**SORBS3 (Vinexin) in Homo sapiens [O60504] (entries 1 to 203 of 611)**

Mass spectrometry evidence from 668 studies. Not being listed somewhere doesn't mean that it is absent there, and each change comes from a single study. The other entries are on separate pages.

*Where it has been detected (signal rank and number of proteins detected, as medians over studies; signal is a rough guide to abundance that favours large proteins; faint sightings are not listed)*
- iPSC-derived midbrain progenitor cells | rank 570 of 6700 (1 study)
- spleen | rank 460 of 3200 (1 study)
- glomeruli | rank 380 of 1600 (3 studies, 210 to 520)
- thoracic aorta | rank 790 of 6800 (1 study)
- SW48 cells | rank 560 of 3400 (1 study)
- adrenal gland | rank 780 of 6300 (3 studies, 670 to 2000)
- carotid artery | rank 480 of 2200 (1 study)
- carotid atherosclerotic plaque | rank 590 of 3000 (2 studies, 420 to 760)
- aortic smooth muscle cells | rank 840 of 5300 (1 study)
- mitral valve | rank 640 of 3000 (1 study)
- femoral artery | rank 720 of 3600 (1 study)
- colon submucosa/wall | rank 660 of 3000 (1 study)
- temporal artery | rank 830 of 4200 (1 study)
- RCC4 cells | rank 1000 of 6300 (1 study)
- HFFF2 cells | rank 1100 of 6700 (1 study)
- colon cancer cells | rank 1000 of 6100 (1 study)
- glomerulus | rank 580 of 1800 (5 studies, 250 to 640)
- endothelial colony forming cells | rank 1300 of 8300 (1 study)
- lung | rank 850 of 3400 (7 studies, 550 to 2700)
- iris | rank 780 of 2800 (1 study)
- cartilage chondrocytes | rank 860 of 3100 (1 study)
- nasal mucosa | rank 980 of 4000 (1 study)
- cardiac fibroblasts | rank 880 of 3200 (2 studies, 470 to 1300)
- bone marrow mesenchymal stromal cells | rank 1100 of 4800 (2 studies, 980 to 1200)
- pancreatic stroma | rank 1100 of 5300 (1 study)
- olfactory mucosa | rank 910 of 3300 (1 study)
- infrarenal aorta | rank 770 of 2300 (1 study)
- transplanted colon organoids | rank 1300 of 6700 (1 study)
- head and neck squamous cell carcinoma tumor | rank 1600 of 9200 (1 study)
- LX-2 cells | rank 1400 of 7300 (2 studies, 900 to 1900)
- lung endothelial cells | rank 1500 of 8500 (1 study)
- liver endothelial cells | rank 1500 of 8400 (1 study)
- synovial membrane | rank 1400 of 7000 (1 study)
- pancreatic tumor | rank 1200 of 5100 (4 studies, 960 to 1400)
- occipital artery | rank 1100 of 4200 (1 study)
- osteoblasts | rank 1400 of 7100 (1 study)
- brain endothelial cells | rank 1600 of 8500 (1 study)
- trigeminal ganglion | rank 820 of 2300 (1 study)
- bile duct | rank 1200 of 4600 (1 study)
- synovial fibroblasts | rank 1300 of 6000 (1 study)
- left ventricle myocardium | rank 940 of 2800 (1 study)
- blood outgrowth endothelial cells | rank 1600 of 8300 (1 study)
- cancer-associated fibroblasts | rank 1500 of 6700 (2 studies, 1400 to 1500)
- coronary artery smooth muscle cells | rank 1100 of 3800 (1 study)
- subcutaneous adipose tissue | rank 1100 of 3900 (3 studies, 1000 to 1500)
- kidney tubulointerstitium | rank 1500 of 6800 (1 study)
- kidney endothelial cells | rank 1700 of 8500 (1 study)
- lentoid bodies | rank 1700 of 8700 (1 study)
- paraganglioma | rank 1100 of 3500 (1 study)
- fibroblastic foci | rank 960 of 2700 (1 study)
- choroid plexus organoids | rank 1500 of 6300 (1 study)
- kidney tubules | rank 1300 of 5000 (1 study)
- tumor | rank 1500 of 6200 (1 study)
- cardiac endothelial cells | rank 1700 of 8400 (1 study)
- thyroid | rank 890 of 2200 (1 study)
- colon goblet cells | rank 1600 of 6800 (1 study)
- OE33 cells | rank 1400 of 5500 (1 study)
- interventricular septum | rank 1400 of 5400 (1 study)
- liver sinusoidal endothelial cells | rank 1600 of 6800 (1 study)
- esophagus | rank 1500 of 5900 (2 studies)
- cardiac organoids | rank 1300 of 3900 (1 study)
- placental villi | rank 1100 of 3200 (1 study)
- placental villi (Homo sapiens with Zika virus) | rank 1200 of 3200 (1 study)
- dental pulp stem cells | rank 1400 of 4400 (1 study)
- liver metastasis | rank 1700 of 7000 (1 study)
- articular chondrocytes | rank 1800 of 7200 (1 study)
- skin | rank 1400 of 4200 (6 studies, 890 to 2300)
- iPSC-derived endothelial cells | rank 1700 of 6700 (1 study)
- myotubes | rank 1500 of 4800 (1 study)
- anterior lens capsule | rank 1600 of 5500 (1 study)
- SW1990 cells | rank 1800 of 7000 (1 study)
- melanoma | rank 1700 of 6100 (2 studies, 1300 to 2000)
- kidney | rank 1300 of 3600 (6 studies, 610 to 1800)
- Hs 578T cells | rank 1600 of 5600 (2 studies, 790 to 2500)
- giant cell tumor of bone cells | rank 1800 of 7000 (1 study)
- breast | rank 1700 of 5900 (3 studies, 680 to 2400)
- coronary artery endothelial cells | rank 1500 of 4700 (3 studies, 1500 to 2100)
- meninges | rank 1200 of 3100 (1 study)
- hepatic stellate cells | rank 1800 of 6400 (1 study)
- fibroblasts (Homo sapiens with Murine respirovirus) | rank 1900 of 7300 (1 study)
- testis | rank 1700 of 5700 (1 study)
- hepatic progenitor cells | rank 1300 of 3400 (1 study)
- pancreatic tumor stroma | rank 1000 of 1900 (1 study)
- aortic valve | rank 1400 of 3800 (1 study)
- brown adipocytes | rank 1300 of 3100 (1 study)
- internal thoracic artery endothelial cells | rank 1300 of 3000 (1 study)
- skull bone marrow | rank 1600 of 4300 (1 study)
- visceral adipose tissue | rank 1200 of 2400 (2 studies, 1100 to 1200)
- BJ-5ta cells | rank 1900 of 6400 (1 study)
- HUVEC | rank 2000 of 6500 (5 studies, 1500 to 2900)
- exocrine pancreas parenchyma | rank 1900 of 5900 (1 study)
- colon | rank 1600 of 4600 (4 studies, 1100 to 2900)
- MRC-5 cells | rank 1900 of 5900 (1 study)
- craniopharyngioma | rank 1500 of 3600 (1 study)
- A-498 cells | rank 1800 of 5300 (2 studies, 1600 to 2100)
- MRC-5 cells (Homo sapiens with Simian adenovirus Y25 with Severe acute respiratory syndrome coronavirus 2) | rank 1900 of 5900 (1 study)
- soleus muscle | rank 1500 of 3600 (1 study)
- meibomian gland carcinoma cells | rank 1500 of 3800 (1 study)
- aortic endothelial cells | rank 2000 of 6100 (2 studies, 1600 to 2300)
- pancreatic neuroendocrine neoplasm | rank 2100 of 7000 (1 study)
- dermal fibroblasts | rank 1800 of 5300 (8 studies, middle half 1500 to 2000)
- ARPE-19 cells | rank 2100 of 6600 (2 studies, 1900 to 2200)
- TIG-3 cells | rank 2100 of 6700 (1 study)
- melanoma tumor | rank 1300 of 2700 (1 study)
- GSC456 glioblastoma stem cells | rank 2200 of 7000 (1 study)
- pheochromocytoma cells | rank 1600 of 3600 (1 study)
- HFF-1 cells | rank 1800 of 4700 (4 studies, 1500 to 2600)
- lymph node perfusate | rank 1000 of 1500 (1 study)
- iPSC-derived astrocytes (Homo sapiens with JC polyomavirus) | rank 2300 of 7600 (1 study)
- HaCaT cells | rank 2400 of 8400 (3 studies, 970 to 2500)
- KGN cells | rank 1700 of 4100 (3 studies, 1700 to 2000)
- OKF6/TERT1 cells | rank 1700 of 4100 (1 study)
- jejunal enterocytes | rank 2100 of 6200 (1 study)
- glioblastoma cells | rank 2200 of 6800 (4 studies, 1000 to 3000)
- bronchial epithelial cells | rank 2000 of 5500 (1 study)
- mesenchymal stem cells | rank 2100 of 6300 (3 studies, 1600 to 2300)
- colon organoids | rank 2300 of 7500 (1 study)
- 1BR3-hTERT cells | rank 2300 of 7400 (1 study)
- monocyte-derived macrophages | rank 2100 of 5700 (5 studies, 1400 to 2400)
- heart left ventricle | rank 2300 of 6800 (2 studies, 2000 to 2500)
- skin tumor | rank 2200 of 6500 (1 study)
- foreskin fibroblasts | rank 1500 of 3000 (3 studies, 1200 to 1800)
- bronchial epithelial cells (Homo sapiens with Severe acute respiratory syndrome coronavirus 2) | rank 2000 of 5400 (1 study)
- jejunal mucosa | rank 2200 of 6400 (1 study)
- bronchial epithelial cells (Homo sapiens with Severe acute respiratory syndrome-related coronavirus) | rank 2000 of 5400 (1 study)
- HAP1 cells | rank 2300 of 7100 (10 studies, middle half 1700 to 3000)
- A549-ACE2 cells (Homo sapiens with Severe acute respiratory syndrome-related coronavirus) | rank 2100 of 5700 (1 study)
- RPTEC/TERT1 cells | rank 1600 of 3300 (2 studies, 1500 to 1700)
- breast tumor | rank 1900 of 4900 (3 studies, 1700 to 2600)
- kidney tubular epithelial cells | rank 2700 of 9200 (1 study)
- fibroblasts | rank 2300 of 6800 (5 studies, 1600 to 4400)
- pericytes | rank 2300 of 6500 (1 study)
- umbilical vein endothelial cells | rank 2100 of 5900 (3 studies, 320 to 4000)
- urinary bladder | rank 1900 of 4600 (1 study)
- metastatic pancreatic ductal adenocarcinoma tumor | rank 2400 of 7000 (1 study)
- dermal lymphatic endothelial cells | rank 1900 of 4600 (1 study)
- skin fibroblasts | rank 1800 of 4100 (7 studies, 1600 to 2500)
- SK-OV-3 cells | rank 1900 of 4400 (4 studies, 1100 to 2700)
- HFFF-TERT fibroblasts | rank 2400 of 6900 (2 studies, 2100 to 2700)
- bone marrow mesenchymal stem cells | rank 2100 of 5500 (2 studies, 2000 to 2200)
- A549-ACE2 cells | rank 2200 of 6000 (2 studies, 2000 to 2400)
- liver spheroids | rank 2200 of 5900 (1 study)
- A549-ACE2 cells (Homo sapiens with Severe acute respiratory syndrome coronavirus 2) | rank 2200 of 6000 (2 studies, 2000 to 2500)
- primary hepatocytes | rank 2100 of 5400 (2 studies, 1900 to 2300)
- HFFF-TERT fibroblasts (Homo sapiens with Vaccinia virus) | rank 2400 of 6900 (2 studies, 2100 to 2700)
- KBM-7 cells | rank 2500 of 7500 (1 study)
- colorectal adenoma | rank 2100 of 5200 (2 studies, 1100 to 3100)
- kidney cortex | rank 2000 of 4600 (2 studies, 1600 to 2400)
- HFF-1 cells (Homo sapiens with Monkeypox virus) | rank 1600 of 3000 (1 study)
- hTERT RPE-1 cells | rank 2500 of 7100 (3 studies, 2200 to 2500)
- IGROV1 cells | rank 2100 of 5200 (1 study)
- hepatocyte-like cells | rank 1700 of 3300 (1 study)
- AC16 cells (Homo sapiens with Severe acute respiratory syndrome coronavirus 2) | rank 1900 of 4400 (1 study)
- Huh7 cells (Homo sapiens with MERS coronavirus) | rank 2400 of 6900 (1 study)
- gingival fibroblasts (Homo sapiens with Human alphaherpesvirus 1) | rank 2100 of 5200 (1 study)
- SNU-C5 cells (Homo sapiens with Escherichia coli) | rank 2800 of 9100 (1 study)
- pleura | rank 2200 of 5500 (1 study)
- valve interstitial cells | rank 2600 of 7600 (1 study)
- Huh7 cells (Homo sapiens with SARS coronavirus) | rank 2400 of 6500 (1 study)
- oral squamous cell carcinoma | rank 2000 of 4600 (1 study)
- skeletal muscle myotubes | rank 1700 of 3300 (1 study)
- pancreatic cancer cell lines | rank 1800 of 3500 (1 study)
- cerebral organoids | rank 2500 of 6800 (4 studies, 1500 to 3800)
- SNU-C5 cells | rank 2700 of 8000 (1 study)
- kidney organoids | rank 2000 of 4200 (1 study)
- liver | rank 2100 of 4800 (18 studies, middle half 1700 to 2600)
- lung tumor | rank 2100 of 4700 (5 studies, 1800 to 3000)
- induced hepatocytes | rank 2300 of 5900 (1 study)
- HFFF2 cells (Homo sapiens with Human betaherpesvirus 5) | rank 2500 of 6800 (1 study)
- U-87 MG cells | rank 2700 of 7900 (2 studies, 2000 to 3500)
- HCA2 fibroblasts | rank 1400 of 2000 (1 study)
- Jurkat cells | rank 2700 of 7500 (9 studies, middle half 2500 to 3200)
- Huh7 cells | rank 2700 of 7400 (8 studies, middle half 2400 to 3400)
- heart | rank 2100 of 4300 (2 studies, 2000 to 2100)
- PNT1A cells | rank 2300 of 5300 (1 study)
- pericytes (Homo sapiens with Severe acute respiratory syndrome coronavirus 2) | rank 2500 of 6500 (1 study)
- thyroid gland | rank 2000 of 4100 (2 studies, 1800 to 2200)
- cancer cell lines | rank 2700 of 6900 (2 studies, 1600 to 3700)
- brain | rank 2300 of 5100 (3 studies, 2100 to 3400)
- DU145 cells | rank 2500 of 6200 (2 studies, 2200 to 2900)
- myocardium | rank 2500 of 6000 (1 study)
- JHOC-5 cells | rank 2700 of 6900 (2 studies, 2000 to 3400)
- HFFF-TERT fibroblasts (Homo sapiens with Human betaherpesvirus 5) | rank 2700 of 7000 (2 studies, 2000 to 3400)
- cervical squamous cell carcinoma cells | rank 2600 of 6300 (1 study)
- LS180 cells | rank 3400 of 11000 (1 study)
- pericytes (Homo sapiens with Human immunodeficiency virus 1 with Severe acute respiratory syndrome coronavirus 2) | rank 2600 of 6500 (1 study)
- SK-HEP-1 cells | rank 2000 of 3600 (1 study)
- muscle-tendon tissue | rank 1800 of 3000 (1 study)
- iPSC-derived myoblasts | rank 2500 of 5700 (1 study)
- mobilized peripheral blood CD34+ cells | rank 3000 of 8300 (1 study)
- BLM cells | rank 2900 of 7700 (1 study)
- colon mucosa | rank 2000 of 3700 (4 studies, 1600 to 2900)
- brain microvascular endothelial cells | rank 2300 of 4900 (5 studies, 1800 to 3400)
- OVSAHO cells | rank 2300 of 5000 (1 study)
- BT40 cells | rank 2300 of 4600 (1 study)
- epidermis | rank 1700 of 2600 (1 study)
- trophectoderm stem cells | rank 1800 of 3000 (1 study)
- pancreas | rank 2600 of 6200 (3 studies, 2200 to 3400)
- OV81.2 cells | rank 2800 of 7200 (1 study)
- prostate | rank 2300 of 4700 (2 studies, 1300 to 3300)
- U2OS cells | rank 2900 of 7500 (8 studies, middle half 2700 to 3000)
- AsPC-1 cells | rank 2800 of 6700 (1 study)
- HT-29 cells | rank 3200 of 9100 (3 studies, 2000 to 5200)